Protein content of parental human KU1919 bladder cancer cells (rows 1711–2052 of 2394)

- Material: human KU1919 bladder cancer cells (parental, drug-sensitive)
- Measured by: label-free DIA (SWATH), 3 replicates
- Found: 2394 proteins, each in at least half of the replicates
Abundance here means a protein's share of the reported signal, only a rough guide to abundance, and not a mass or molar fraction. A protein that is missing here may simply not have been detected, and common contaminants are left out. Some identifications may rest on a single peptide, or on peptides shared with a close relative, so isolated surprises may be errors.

| gene name | name | abundance (ppm) |
| --- | --- | --- |
| SRC | Proto-oncogene tyrosine-protein kinase Src | 110 |
| NFKB1 | Nuclear factor NF-kappa-B p105 subunit | 100 |
| LARP1 | La-related protein 1 | 100 |
| ECH1 | Delta(3,5)-Delta(2,4)-dienoyl-CoA isomerase, mitochondrial | 100 |
| ATP2B1 | Plasma membrane calcium-transporting ATPase 1 | 100 |
| SSR4 | Translocon-associated protein subunit delta | 100 |
| PYM1 | Partner of Y14 and mago | 100 |
| AP1M2 | AP-1 complex subunit mu-2 | 100 |
| MESD | LRP chaperone MESD | 100 |
| PRKDC | DNA-dependent protein kinase catalytic subunit | 100 |
| SMC1A | Structural maintenance of chromosomes protein 1A | 100 |
| SET | Protein SET | 100 |
| CASP8 | Caspase-8 | 100 |
| MMS19 | MMS19 nucleotide excision repair protein homolog | 100 |
| TBL1XR1 | F-box-like/WD repeat-containing protein TBL1XR1 | 100 |
| PUS1 | Pseudouridylate synthase 1 homolog | 100 |
| SDF4 | 45 kDa calcium-binding protein | 100 |
| NOP58 | Nucleolar protein 58 | 100 |
| MTA2 | Metastasis-associated protein MTA2 | 100 |
| SERPINB6 | Serpin B6 | 100 |
| STX7 | Syntaxin-7 | 100 |
| NOC4L | Nucleolar complex protein 4 homolog | 100 |
| NIBAN2 | Protein Niban 2 | 100 |
| AP1M1 | AP-1 complex subunit mu-1 | 100 |
| TSC22D2 | TSC22 domain family protein 2 | 100 |
| CHD4 | Chromodomain-helicase-DNA-binding protein 4 | 100 |
| PACSIN3 | Protein kinase C and casein kinase substrate in neurons protein 3 | 100 |
| ALDH18A1 | Delta-1-pyrroline-5-carboxylate synthase | 100 |
| SRP19 | Signal recognition particle 19 kDa protein | 100 |
| EIF2B2 | Translation initiation factor eIF2B subunit beta | 100 |
| COL6A3 | Collagen alpha-3(VI) chain | 100 |
| RASA1 | Ras GTPase-activating protein 1 | 100 |
| GAA | Lysosomal alpha-glucosidase | 100 |
| DDA1 | DET1- and DDB1-associated protein 1 | 100 |
| AGTRAP | Type-1 angiotensin II receptor-associated protein | 100 |
| NUP205 | Nuclear pore complex protein Nup205 | 100 |
| NLN | Neurolysin, mitochondrial | 100 |
| TES | Testin | 100 |
| SYTL1 | Synaptotagmin-like protein 1 | 100 |
| MRPL49 | Large ribosomal subunit protein mL49 | 100 |
| AFAP1L2 | Actin filament-associated protein 1-like 2 | 100 |
| YME1L1 | ATP-dependent zinc metalloprotease YME1L1 | 100 |
| ABCF3 | ATP-binding cassette sub-family F member 3 | 100 |
| EIF2AK2 | Interferon-induced, double-stranded RNA-activated protein kinase | 100 |
| DNAJB4 | DnaJ homolog subfamily B member 4 | 99 |
| DCTD | Deoxycytidylate deaminase | 99 |
| DNAJA3 | DnaJ homolog subfamily A member 3, mitochondrial | 99 |
| SEPTIN7 | Septin-7 | 99 |
| SNF8 | Vacuolar-sorting protein SNF8 | 99 |
| NUP214 | Nuclear pore complex protein Nup214 | 98 |
| THOC6 | THO complex subunit 6 | 98 |
| PLP2 | Proteolipid protein 2 | 98 |
| POLR2G | DNA-directed RNA polymerase II subunit RPB7 | 98 |
| SLIRP | SRA stem-loop-interacting RNA-binding protein, mitochondrial | 98 |
| ELP3 | Elongator complex protein 3 | 98 |
| NDRG2 | Protein NDRG2 | 98 |
| WASHC4 | WASH complex subunit 4 | 98 |
| KCTD12 | BTB/POZ domain-containing protein KCTD12 | 98 |
| PRELP | Prolargin | 97 |
| TIMM9 | Mitochondrial import inner membrane translocase subunit Tim9 | 97 |
| MRPL44 | Large ribosomal subunit protein mL44 | 97 |
| SEC16A | Protein transport protein Sec16A | 97 |
| VPS16 | Vacuolar protein sorting-associated protein 16 homolog | 97 |
| PML | Protein PML | 97 |
| ETFA | Electron transfer flavoprotein subunit alpha, mitochondrial | 97 |
| CIAO1 | Probable cytosolic iron-sulfur protein assembly protein CIAO1 | 97 |
| KLC1 | Kinesin light chain 1 | 97 |
| COPB1 | Coatomer subunit beta | 96 |
| TIMM8B | Mitochondrial import inner membrane translocase subunit Tim8 B | 96 |
| NUP88 | Nuclear pore complex protein Nup88 | 96 |
| EXOSC7 | Exosome complex component RRP42 | 96 |
| GYG1 | Glycogenin-1 | 96 |
| PPP1R9B | Neurabin-2 | 96 |
| FERMT1 | Fermitin family homolog 1 | 96 |
| SLC25A13 | Electrogenic aspartate/glutamate antiporter SLC25A13, mitochondrial | 96 |
| IST1 | IST1 homolog | 96 |
| PALLD | Palladin | 96 |
| PITRM1 | Presequence protease, mitochondrial | 95 |
| GSK3A | Glycogen synthase kinase-3 alpha | 95 |
| LAMB1 | Laminin subunit beta-1 | 95 |
| DDI2 | Protein DDI1 homolog 2 | 95 |
| EML4 | Echinoderm microtubule-associated protein-like 4 | 95 |
| LONP1 | Lon protease homolog, mitochondrial | 95 |
| IARS2 | Isoleucine--tRNA ligase, mitochondrial | 95 |
| PPP1R7 | Protein phosphatase 1 regulatory subunit 7 | 95 |
| NTPCR | Cancer-related nucleoside-triphosphatase | 95 |
| WDR12 | Ribosome biogenesis protein WDR12 | 95 |
| NDUFA5 | NADH dehydrogenase [ubiquinone] 1 alpha subcomplex subunit 5 | 95 |
| NDUFS5 | NADH dehydrogenase [ubiquinone] iron-sulfur protein 5 | 94 |
| MEMO1 | Protein MEMO1 | 94 |
| GLS | Glutaminase kidney isoform, mitochondrial | 94 |
| ME1 | NADP-dependent malic enzyme | 94 |
| UBE2O | (E3-independent) E2 ubiquitin-conjugating enzyme | 94 |
| UGGT1 | UDP-glucose:glycoprotein glucosyltransferase 1 | 94 |
| BAG2 | BAG family molecular chaperone regulator 2 | 94 |
| F3 | Tissue factor | 94 |
| CDK5RAP3 | CDK5 regulatory subunit-associated protein 3 | 94 |
| POLR2C | DNA-directed RNA polymerase II subunit RPB3 | 94 |
| ATP6V1B2 | V-type proton ATPase subunit B, brain isoform | 94 |
| SEPTIN11 | Septin-11 | 93 |
| RAB8A | Ras-related protein Rab-8A | 93 |
| MRPL39 | Large ribosomal subunit protein mL39 | 93 |
| AP2A1 | AP-2 complex subunit alpha-1 | 93 |
| SAMD9 | Sterile alpha motif domain-containing protein 9 | 93 |
| NDUFS3 | NADH dehydrogenase [ubiquinone] iron-sulfur protein 3, mitochondrial | 93 |
| PTGFRN | Prostaglandin F2 receptor negative regulator | 93 |
| COPG1 | Coatomer subunit gamma-1 | 92 |
| FXR1 | RNA-binding protein FXR1 | 92 |
| SDF2L1 | Stromal cell-derived factor 2-like protein 1 | 92 |
| BAG3 | BAG family molecular chaperone regulator 3 | 92 |
| STAM | Signal transducing adapter molecule 1 | 92 |
| IDH3G | Isocitrate dehydrogenase [NAD] subunit gamma, mitochondrial | 92 |
| RAC2 | Ras-related C3 botulinum toxin substrate 2 | 92 |
| GGH | Gamma-glutamyl hydrolase | 92 |
| GAN | Gigaxonin | 92 |
| PEG10 | Retrotransposon-derived protein PEG10 | 92 |
| OPA1 | Dynamin-like GTPase OPA1, mitochondrial | 92 |
| TNS1 | Tensin-1 | 92 |
| DNAJB6 | DnaJ homolog subfamily B member 6 | 91 |
| MRE11 | Double-strand break repair protein MRE11 | 91 |
| PSIP1 | PC4 and SFRS1-interacting protein | 91 |
| ANAPC7 | Anaphase-promoting complex subunit 7 | 91 |
| TLE3 | Transducin-like enhancer protein 3 | 91 |
| PIR | Pirin | 91 |
| NDUFA2 | NADH dehydrogenase [ubiquinone] 1 alpha subcomplex subunit 2 | 91 |
| LRBA | Lipopolysaccharide-responsive and beige-like anchor protein | 91 |
| DTNBP1 | Dysbindin | 90 |
| CASP3 | Caspase-3 | 90 |
| CPT1A | Carnitine O-palmitoyltransferase 1, liver isoform | 90 |
| PGM2 | Phosphopentomutase | 90 |
| UFC1 | Ubiquitin-fold modifier-conjugating enzyme 1 | 90 |
| PSMB8 | Proteasome subunit beta type-8 | 89 |
| UTRN | Utrophin | 89 |
| WBP11 | WW domain-binding protein 11 | 89 |
| NAXE | NAD(P)H-hydrate epimerase | 89 |
| SSNA1 | Microtubule nucleation factor SSNA1 | 89 |
| GNPDA1 | Glucosamine-6-phosphate deaminase 1 | 89 |
| RNPEP | Aminopeptidase B | 89 |
| SKIC3 | Superkiller complex protein 3 | 89 |
| PIK3C3 | Phosphatidylinositol 3-kinase catalytic subunit type 3 | 89 |
| ESYT1 | Extended synaptotagmin-1 | 89 |
| UBXN1 | UBX domain-containing protein 1 | 89 |
| CHMP2A | Charged multivesicular body protein 2a | 89 |
| BDH2 | Dehydrogenase/reductase SDR family member 6 | 89 |
| NDUFS2 | NADH dehydrogenase [ubiquinone] iron-sulfur protein 2, mitochondrial | 89 |
| MVB12A | Multivesicular body subunit 12A | 88 |
| CSRP2 | Cysteine and glycine-rich protein 2 | 88 |
| ACO1 | Cytoplasmic aconitate hydratase | 88 |
| AP2B1 | AP-2 complex subunit beta | 88 |
| RAB10 | Ras-related protein Rab-10 | 88 |
| LUM | Lumican | 88 |
| DCTPP1 | dCTP pyrophosphatase 1 | 88 |
| PPIA | Peptidyl-prolyl cis-trans isomerase A | 88 |
| PPP6R3 | Serine/threonine-protein phosphatase 6 regulatory subunit 3 | 88 |
| LRRFIP1 | Leucine-rich repeat flightless-interacting protein 1 | 88 |
| DKC1 | H/ACA ribonucleoprotein complex subunit DKC1 | 88 |
| APMAP | Adipocyte plasma membrane-associated protein | 87 |
| MYOF | Myoferlin | 87 |
| EEA1 | Early endosome antigen 1 | 87 |
| SH3GLB1 | Endophilin-B1 | 87 |
| IBA57 | Iron-sulfur cluster assembly factor IBA57, mitochondrial | 87 |
| NT5DC1 | 5'-nucleotidase domain-containing protein 1 | 87 |
| SEC61B | Protein transport protein Sec61 subunit beta | 87 |
| CPNE3 | Copine-3 | 87 |
| GOLGA2 | Golgin subfamily A member 2 | 87 |
| LMAN1 | Protein ERGIC-53 | 87 |
| EXOSC9 | Exosome complex component RRP45 | 87 |
| CRTAP | Cartilage-associated protein | 87 |
| ATP1B1 | Sodium/potassium-transporting ATPase subunit beta-1 | 86 |
| NIT1 | Deaminated glutathione amidase | 86 |
| FKBP5 | Peptidyl-prolyl cis-trans isomerase FKBP5 | 86 |
| CHP1 | Calcineurin B homologous protein 1 | 86 |
| CD47 | Leukocyte surface antigen CD47 | 86 |
| PGM5 | Phosphoglucomutase-like protein 5 | 86 |
| BCLAF1 | Bcl-2-associated transcription factor 1 | 86 |
| VPS4A | Vacuolar protein sorting-associated protein 4A | 86 |
| CPOX | Oxygen-dependent coproporphyrinogen-III oxidase, mitochondrial | 85 |
| SCFD1 | Sec1 family domain-containing protein 1 | 85 |
| UBFD1 | Ubiquitin domain-containing protein UBFD1 | 85 |
| HBS1L | HBS1-like protein | 85 |
| GTF2B | Transcription initiation factor IIB | 85 |
| CAT | Catalase | 85 |
| UQCRQ | Cytochrome b-c1 complex subunit 8 | 84 |
| DLG1 | Disks large homolog 1 | 84 |
| SPR | Sepiapterin reductase | 84 |
| AP2A2 | AP-2 complex subunit alpha-2 | 84 |
| SQSTM1 | Sequestosome-1 | 84 |
| PURA | Transcriptional activator protein Pur-alpha | 84 |
| LPP | Lipoma-preferred partner | 84 |
| CAB39 | Calcium-binding protein 39 | 83 |
| VAPA | Vesicle-associated membrane protein-associated protein A | 83 |
| NDUFA6 | NADH dehydrogenase [ubiquinone] 1 alpha subcomplex subunit 6 | 83 |
| IDH2 | Isocitrate dehydrogenase [NADP], mitochondrial | 83 |
| CPSF2 | Cleavage and polyadenylation specificity factor subunit 2 | 83 |
| PTGR1 | Prostaglandin reductase 1 | 83 |
| HCCS | Holocytochrome c-type synthase | 83 |
| MVK | Mevalonate kinase | 82 |
| ACAA2 | 3-ketoacyl-CoA thiolase, mitochondrial | 82 |
| EIF2B4 | Translation initiation factor eIF2B subunit delta | 82 |
| ERP44 | Endoplasmic reticulum resident protein 44 | 82 |
| ASF1B | Histone chaperone ASF1B | 82 |
| RRP1B | Ribosomal RNA processing protein 1 homolog B | 82 |
| NT5C | 5'(3')-deoxyribonucleotidase, cytosolic type | 81 |
| XPOT | Exportin-T | 81 |
| SMC3 | Structural maintenance of chromosomes protein 3 | 81 |
| NELFA | Negative elongation factor A | 81 |
| PLPBP | Pyridoxal phosphate homeostasis protein | 81 |
| FAM50A | Protein FAM50A | 81 |
| PURB | Transcriptional regulator protein Pur-beta | 81 |
| GBF1 | Golgi-specific brefeldin A-resistance guanine nucleotide exchange factor 1 | 81 |
| OGA | Protein O-GlcNAcase | 81 |
| SUMO1 | Small ubiquitin-related modifier 1 | 80 |
| EXOSC4 | Exosome complex component RRP41 | 80 |
| GOLGA3 | Golgin subfamily A member 3 | 80 |
| COA6 | Cytochrome c oxidase assembly factor 6 homolog | 80 |
| MYO6 | Unconventional myosin-VI | 80 |
| GRHPR | Glyoxylate reductase/hydroxypyruvate reductase | 80 |
| SFXN3 | Sideroflexin-3 | 80 |
| JMJD7 | Bifunctional peptidase and (3S)-lysyl hydroxylase JMJD7 | 80 |
| H1-0 | Histone H1.0 | 80 |
| BYSL | Bystin | 80 |
| MPO | Myeloperoxidase | 80 |
| UBE2Z | Ubiquitin-conjugating enzyme E2 Z | 80 |
| PDE12 | 2',5'-phosphodiesterase 12 | 80 |
| POLDIP3 | Polymerase delta-interacting protein 3 | 80 |
| SLC12A2 | Solute carrier family 12 member 2 | 79 |
| ZPR1 | Zinc finger protein ZPR1 | 79 |
| CFB | Complement factor B | 79 |
| SWAP70 | Switch-associated protein 70 | 79 |
| MRPS35 | Small ribosomal subunit protein mS35 | 79 |
| SMNDC1 | Survival of motor neuron-related-splicing factor 30 | 79 |
| NUMA1 | Nuclear mitotic apparatus protein 1 | 79 |
| TP63 | Tumor protein 63 | 79 |
| SRP54 | Signal recognition particle subunit SRP54 | 79 |
| COX20 | Cytochrome c oxidase assembly protein COX20, mitochondrial | 79 |
| IMPA1 | Inositol monophosphatase 1 | 78 |
| PPP2R5E | Serine/threonine-protein phosphatase 2A 56 kDa regulatory subunit epsilon isoform | 78 |
| TSR1 | Pre-rRNA-processing protein TSR1 homolog | 78 |
| HP1BP3 | Heterochromatin protein 1-binding protein 3 | 78 |
| ADPRS | ADP-ribosylhydrolase ARH3 | 78 |
| SLK | STE20-like serine/threonine-protein kinase | 78 |
| MT-CO2 | Cytochrome c oxidase subunit 2 | 78 |
| LAGE3 | EKC/KEOPS complex subunit LAGE3 | 78 |
| PLXNB2 | Plexin-B2 | 78 |
| UBAP2 | Ubiquitin-associated protein 2 | 78 |
| PDP1 | [Pyruvate dehydrogenase [acetyl-transferring]]-phosphatase 1, mitochondrial | 77 |
| SHPK | Sedoheptulokinase | 77 |
| SELENOH | Selenoprotein H | 77 |
| TATDN1 | Deoxyribonuclease TATDN1 | 77 |
| VTA1 | Vacuolar protein sorting-associated protein VTA1 homolog | 77 |
| UCHL3 | Ubiquitin carboxyl-terminal hydrolase isozyme L3 | 77 |
| GDF15 | Growth/differentiation factor 15 | 77 |
| MMP14 | Matrix metalloproteinase-14 | 77 |
| PIP4K2C | Phosphatidylinositol 5-phosphate 4-kinase type-2 gamma | 77 |
| COX7A2 | Cytochrome c oxidase subunit 7A2, mitochondrial | 77 |
| ROCK2 | Rho-associated protein kinase 2 | 76 |
| DIP2B | Disco-interacting protein 2 homolog B | 76 |
| SRPK1 | SRSF protein kinase 1 | 76 |
| MSN | Moesin | 76 |
| NUDCD2 | NudC domain-containing protein 2 | 76 |
| CUL4A | Cullin-4A | 75 |
| ANKRD50 | Ankyrin repeat domain-containing protein 50 | 75 |
| HINT2 | Adenosine 5'-monophosphoramidase HINT2 | 75 |
| GDAP2 | Ganglioside-induced differentiation-associated protein 2 | 75 |
| TRMT5 | tRNA (guanine(37)-N(1))-methyltransferase | 75 |
| PTPN6 | Tyrosine-protein phosphatase non-receptor type 6 | 75 |
| STXBP2 | Syntaxin-binding protein 2 | 75 |
| PTPN23 | Tyrosine-protein phosphatase non-receptor type 23 | 75 |
| CHMP6 | Charged multivesicular body protein 6 | 75 |
| SNX27 | Sorting nexin-27 | 74 |
| AACS | Acetoacetyl-CoA synthetase | 74 |
| ACTR1B | Beta-centractin | 74 |
| POLDIP2 | Polymerase delta-interacting protein 2 | 74 |
| KLC2 | Kinesin light chain 2 | 74 |
| STRN3 | Striatin-3 | 74 |
| XPO7 | Exportin-7 | 74 |
| ATG7 | Ubiquitin-like modifier-activating enzyme ATG7 | 74 |
| C11orf54 | Ester hydrolase C11orf54 | 74 |
| APOBR | Apolipoprotein B receptor | 74 |
| MAPK13 | Mitogen-activated protein kinase 13 | 74 |
| KIFBP | KIF-binding protein | 73 |
| GPD2 | Glycerol-3-phosphate dehydrogenase, mitochondrial | 73 |
| KPNA1 | Importin subunit alpha-5 | 73 |
| RRM2B | Ribonucleoside-diphosphate reductase subunit M2 B | 73 |
| NUDT3 | Diphosphoinositol polyphosphate phosphohydrolase 1 | 73 |
| THUMPD1 | THUMP domain-containing protein 1 | 72 |
| PRKACA | cAMP-dependent protein kinase catalytic subunit alpha | 72 |
| COPS2 | COP9 signalosome complex subunit 2 | 72 |
| CDC5L | Cell division cycle 5-like protein | 72 |
| RAB18 | Ras-related protein Rab-18 | 72 |
| FLNC | Filamin-C | 72 |
| ARMT1 | Damage-control phosphatase ARMT1 | 72 |
| RAB2A | Ras-related protein Rab-2A | 72 |
| AGL | Glycogen debranching enzyme | 72 |
| PPP6R1 | Serine/threonine-protein phosphatase 6 regulatory subunit 1 | 72 |
| BLVRB | Flavin reductase (NADPH) | 72 |
| SAMM50 | Sorting and assembly machinery component 50 homolog | 72 |
| CSNK2A2 | Casein kinase II subunit alpha' | 72 |
| HUWE1 | E3 ubiquitin-protein ligase HUWE1 | 71 |
| ALDH1B1 | Aldehyde dehydrogenase X, mitochondrial | 71 |
| INF2 | Inverted formin-2 | 71 |
| PSMF1 | Proteasome inhibitor PI31 subunit | 71 |
| HSPG2 | Basement membrane-specific heparan sulfate proteoglycan core protein | 71 |
| CDCP1 | CUB domain-containing protein 1 | 70 |
| GSR | Glutathione reductase, mitochondrial | 70 |
| QDPR | Dihydropteridine reductase | 70 |
| STAM2 | Signal transducing adapter molecule 2 | 70 |
| EIF2B3 | Translation initiation factor eIF2B subunit gamma | 70 |
| ITPA | Inosine triphosphate pyrophosphatase | 70 |
| FOXK1 | Forkhead box protein K1 | 69 |
| MCTS1 | Malignant T-cell-amplified sequence 1 | 69 |
| FLII | Protein flightless-1 homolog | 69 |
| HCLS1 | Hematopoietic lineage cell-specific protein | 69 |
| EPB41L2 | Band 4.1-like protein 2 | 69 |
| DAG1 | Dystroglycan 1 | 69 |
| GUK1 | Guanylate kinase | 69 |
| ARHGAP1 | Rho GTPase-activating protein 1 | 69 |
| CLINT1 | Clathrin interactor 1 | 69 |
| AP2M1 | AP-2 complex subunit mu | 69 |
| TUBB6 | Tubulin beta-6 chain | 69 |
| DDB2 | DNA damage-binding protein 2 | 69 |
| VPS26A | Vacuolar protein sorting-associated protein 26A | 69 |
| PRPF31 | U4/U6 small nuclear ribonucleoprotein Prp31 | 69 |
| PPP4R1 | Serine/threonine-protein phosphatase 4 regulatory subunit 1 | 68 |
| OSBPL2 | Oxysterol-binding protein-related protein 2 | 68 |
| HK1 | Hexokinase-1 | 68 |
| CES1 | Liver carboxylesterase 1 | 68 |
| CYB5A | Cytochrome b5 | 68 |
| PTGES2 | Prostaglandin E synthase 2 | 68 |
| MIEN1 | Migration and invasion enhancer 1 | 68 |
| NAGK | N-acetyl-D-glucosamine kinase | 68 |
| CTBP2 | C-terminal-binding protein 2 | 68 |
| DNAJB1 | DnaJ homolog subfamily B member 1 | 68 |
| RABEP2 | Rab GTPase-binding effector protein 2 | 67 |
| NDUFV1 | NADH dehydrogenase [ubiquinone] flavoprotein 1, mitochondrial | 67 |
| GSTZ1 | Maleylacetoacetate isomerase | 67 |
| SHTN1 | Shootin-1 | 67 |
| SRP68 | Signal recognition particle subunit SRP68 | 67 |
| NUMB | Protein numb homolog | 67 |
| NES | Nestin | 67 |
| MCAM | Cell surface glycoprotein MUC18 | 67 |
| PLAA | Phospholipase A-2-activating protein | 67 |